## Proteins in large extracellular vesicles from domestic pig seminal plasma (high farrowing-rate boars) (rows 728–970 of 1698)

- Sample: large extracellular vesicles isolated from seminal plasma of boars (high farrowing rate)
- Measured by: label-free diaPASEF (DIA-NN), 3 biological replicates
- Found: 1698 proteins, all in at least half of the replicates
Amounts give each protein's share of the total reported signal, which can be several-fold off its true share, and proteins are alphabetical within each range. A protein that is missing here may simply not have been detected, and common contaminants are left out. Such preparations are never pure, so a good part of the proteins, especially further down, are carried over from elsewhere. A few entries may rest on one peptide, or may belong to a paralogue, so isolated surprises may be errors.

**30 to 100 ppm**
A0A287A895 (Kalirin); A0A287ADR1 (glutathione transferase); A0A480J1R0 (DnaJ homolog subfamily C member 3); A0A4X1TXD2 (BPTI/Kunitz inhibitor domain-containing protein); A0A4X1U9P0 (DUF4706 domain-containing protein); A0A8D0HUR3 (Zinc-alpha-2-glycoprotein); A0A8D1DIT3 (NudC domain-containing protein 3); AARS1 (Alanine--tRNA ligase); ABLIM1 (Actin binding LIM protein 1); ACP3 (acid phosphatase); ADAM9 (ADAM metallopeptidase domain 9); ADCY3 (Adenylate cyclase type 3); ADD1 (Alpha-adducin); AIDA (Axin interactor, dorsalization-associated protein); ANG (Angiogenin); ANO6 (Anoctamin); ANXA7 (Annexin); ANXA8 (Annexin); AP1B1 (AP complex subunit beta); AP2B1 (AP complex subunit beta); AP2M1 (AP-2 complex subunit mu); AP2S1 (AP complex subunit sigma); APOB (Apolipoprotein B); APP (Amyloid-beta A4 protein); AQP7 (Aquaporin-3); ARPC1A (Actin-related protein 2/3 complex subunit); ARPIN (Arpin); ATP11A; ATP1A2 (Sodium/potassium-transporting ATPase subunit alpha).
ATP6V0D1 (V-type proton ATPase subunit); ATP6V1H (V-type proton ATPase subunit H); B2M (Beta-2-microglobulin); BCORL1 (BCL6 corepressor like 1); BIN1 (Myc box-dependent-interacting protein 1); BOLA1 (BolA family member 1); BRK1 (Protein BRICK1); BST2 (Bone marrow stromal cell antigen 2); C14H1orf198; C9H11orf54 (Chromosome 9 C11orf54 homolog); CAGE1; CALR (Calreticulin); CAPN2 (Calpain-2 catalytic subunit); CARHSP1 (Calcium regulated heat stable protein 1); CARMIL1; CBR3 (Carbonyl reductase (NADPH)); CC2D1A (Coiled-coil and C2 domain-containing protein 1A); CCDC6 (Coiled-coil domain containing 6); CCM2 (CCM2 scaffold protein); CD63 (Tetraspanin); CD9 (Tetraspanin); CDC37 (Hsp90 co-chaperone Cdc37); CFD (Complement factor D); CFH; CHMP4C (Charged multivesicular body protein 4C); CIAPIN1 (Anamorsin); CLINT1 (Clathrin interactor 1); CLTC (Clathrin heavy chain); CMBL (Carboxymethylenebutenolidase homolog).
CNP (2',3'-cyclic-nucleotide 3'-phosphodiesterase); COG3 (Conserved oligomeric Golgi complex subunit 3); COPB1 (Coatomer subunit beta); CPNE1 (Copine-1); CRISP2 (Cysteine-rich secretory protein 2); CSAD (Cysteine sulfinic acid decarboxylase); CSNK1G3 (non-specific serine/threonine protein kinase); CST11; CSTB (Cystatin B); CYFIP1; DCK; DENND6B (DENN domain containing 6B); DENR (Density-regulated protein); DHRS11 (Dehydrogenase/reductase SDR family member 11); DIP2B (Disco-interacting protein 2-like B); DNAJB2 (DnaJ heat shock protein family (Hsp40) member B2); DNAJC5 (DnaJ homolog subfamily C member 5); DNASE1L1 (Deoxyribonuclease); DNM2 (Dynamin-2); DSTYK (Dual serine/threonine and tyrosine protein kinase); EIF2S1; ELOB (Elongin-B); ENPP1 (Ectonucleotide pyrophosphatase/phosphodiesterase family member 1); EPCAM (Epithelial cell adhesion molecule); EVPL (Envoplakin); EXOC3 (Exocyst complex component 3); FASN (Fatty acid synthase); FBLN1 (Fibulin-1); FERMT1 (FERM domain containing kindlin 1).
FHIT (Bis(5'-adenosyl)-triphosphatase); FKBP4 (peptidylprolyl isomerase); FUT2A (L-Fucosyltransferase); GAB1 (GRB2 associated binding protein 1); GALT (Galactose-1-phosphate uridylyltransferase); GBE1 (1,4-alpha-glucan-branching enzyme); GGA1 (ADP-ribosylation factor-binding protein GGA1 isoform 1); GLB1 (Beta-galactosidase); GML (UPAR/Ly6 domain-containing protein); GMPPA; GNAO1 (Guanine nucleotide-binding protein G(o) subunit alpha); GNG10 (Guanine nucleotide-binding protein subunit gamma); GNPDA1 (Glucosamine-6-phosphate isomerase); GOLGB1 (Golgin B1); GSTZ1 (Maleylacetoacetate isomerase); H4C9 (Histone H4); HMGCS1 (Hydroxymethylglutaryl-CoA synthase); HNRNPA2B1 (Heterogeneous nuclear ribonucleoproteins A2/B1); HSP90B1 (Endoplasmin); HSPA4L (Heat shock 70 kDa protein 4L); HSPB6 (Heat shock protein beta-6); IAH1 (Isoamyl acetate-hydrolyzing esterase 1 homolog); IER5 (Immediate early response 5); IGBP1 (Immunoglobulin binding protein 1); IGHG (IgG heavy chain); IGHM (Ig mu chain C region); ILDR1 (Immunoglobulin like domain containing receptor 1); ITGB1BP1 (Integrin beta-1-binding protein 1); JUP (Junction plakoglobin).
KHDRBS1; KIF5B (Kinesin-like protein); KRT8 (Keratin, type II cytoskeletal 8); LAMA5 (Laminin subunit alpha-5); LOC100158003 (Tubulin alpha chain); LOC100626199 (Retinol dehydrogenase 16); LOC106504545 (Serpin domain-containing protein); LOC106510200; LOC110255463 (Uncharacterized protein); LOC110258345 (Uncharacterized protein); LOC396685 (Serpin A3-8); LOC692190 (Beta-defensin); LRRC26 (Leucine rich repeat containing 26); LRRC57 (Leucine-rich repeat-containing protein 57); LSR (Lipolysis stimulated lipoprotein receptor); LTA4H (Leukotriene A(4) hydrolase); LYPD4 (LY6/PLAUR domain containing 4); MACROD1 (Mono-ADP ribosylhydrolase 1); MAN2B1 (Alpha-mannosidase); MAPK10 (Stress-activated protein kinase JNK); MAPK15 (Mitogen-activated protein kinase 15); MTPN (Myotrophin); MVB12A (Multivesicular body subunit 12A); MYO6 (Unconventional myosin-VI); NAGA (Alpha-galactosidase); NAPA (NSF attachment protein alpha); NAPG (Gamma-soluble NSF attachment protein); NDRG1 (N-myc downstream regulated 1); NDRG2 (Protein NDRG2).
NIT1 (Deaminated glutathione amidase); NPEPPS (Aminopeptidase); OCLN (Occludin); OLA1 (Obg-like ATPase 1); PACSIN2; PAG1 (Phosphoprotein membrane anchor with glycosphingolipid microdomains 1); PCLO (Protein piccolo); PDAP1 (PDGFA associated protein 1); PDLIM5 (PDZ and LIM domain 5); PDZK1IP1; PGM1 (Phosphoglucomutase-1); PGP (Glycerol-3-phosphate phosphatase); PIP4K2C (Phosphatidylinositol 5-phosphate 4-kinase type-2 gamma); PLEKHF1 (Pleckstrin homology domain-containing family F member 1); PLOD1 (Procollagen-lysine,2-oxoglutarate 5-dioxygenase 1); PLPP1 (Phospholipid phosphatase 1); PPCS (Phosphopantothenate--cysteine ligase); PPEF1 (Serine/threonine-protein phosphatase with EF-hands); PPIH (Peptidyl-prolyl cis-trans isomerase); PPL (Periplakin); PPM1A (Protein phosphatase 1A); PPM1L (Protein phosphatase 1L); PPP1CB (Serine/threonine-protein phosphatase); PPP1R16A (Alanine aminotransferase 1); PPP1R7; PPP2CB (Serine/threonine-protein phosphatase); PPT1 (Palmitoyl-protein thioesterase 1); PRKAR2A (cAMP-dependent protein kinase type II-alpha regulatory subunit); PSAT1 (Phosphoserine aminotransferase).
PSMA4 (Proteasome subunit alpha type); PSMF1 (Proteasome inhibitor PI31 subunit); PTER (N-acetyltaurine hydrolase); PTGDS; PYGB (Alpha-1,4 glucan phosphorylase); QSOX1 (Sulfhydryl oxidase); RAB11B (small monomeric GTPase); RAB11FIP1 (RAB11 family interacting protein 1); RAB14; RAB21; RAB27B (small monomeric GTPase); RAB5C (small monomeric GTPase); RAB8A; RABIF (Guanine nucleotide exchange factor MSS4); REPS1; RHOB (Ras homolog family member B); RNH1 (Ribonuclease inhibitor); RP2 (Protein XRP2); RPS21; RPS28 (Small ribosomal subunit protein eS28); RPS6KA3 (Ribosomal protein S6 kinase); SARS1 (Serine--tRNA ligase, cytoplasmic); SBDS (Ribosome maturation protein SBDS); SCAMP4 (Secretory carrier-associated membrane protein); SCRN1 (Secernin 1); SELENBP1 (Methanethiol oxidase); SEMA3C (Semaphorin-3C); SERPINB6 (Serpin B6); SH3GL1 (Endophilin-A2).
SHISA4 (Protein shisa-4); SHMT1 (Serine hydroxymethyltransferase); SHTN1 (Shootin-1); SIRPA (Signal regulatory protein alpha); SLC2A5 (Solute carrier family 2, facilitated glucose transporter member 5); SLC5A6 (Sodium-dependent multivitamin transporter); SMAD1; SNX1 (Sorting nexin-1); SNX18 (Sorting nexin 18); SNX2 (Sorting nexin-2); SNX3 (Sorting nexin-3); SORBS2 (Sorbin and SH3 domain containing 2); SPAST (Spastin); SPHK1 (Sphingosine kinase 1); SPMI; STK25 (Serine/threonine-protein kinase 25); STUB1 (E3 ubiquitin-protein ligase CHIP); STX2 (Syntaxin 2); TARS1 (threonine--tRNA ligase); TBC1D10B (TBC1 domain family member 10B); TEDC1 (Tubulin epsilon and delta complex 1); TEX101 (Testis expressed 101); TLN1 (Talin 1); TMEM59 (Transmembrane protein 59); TOM1L1 (Target of myb1 like 1 membrane trafficking protein); TPPP2 (Tubulin polymerization promoting protein family member 2); TTC38 (Tetratricopeptide repeat protein 38); TWF1 (Twinfilin-1); TWF2 (Twinfilin actin binding protein 2).
TXNL1 (Thioredoxin like 1); UBA1 (Ubiquitin-like modifier-activating enzyme 1); UBE2Z (Ubiquitin-conjugating enzyme E2 Z); UBL5 (Ubiquitin-like protein 5); UGDH (UDP-glucose 6-dehydrogenase); USP14 (Ubiquitin carboxyl-terminal hydrolase); USP5 (Ubiquitin carboxyl-terminal hydrolase); VAMP8 (Vesicle-associated membrane protein 8); VPS28 (Vacuolar protein sorting-associated protein 28 homolog); VTN (Vitronectin); XPNPEP1 (Xaa-Pro aminopeptidase 1).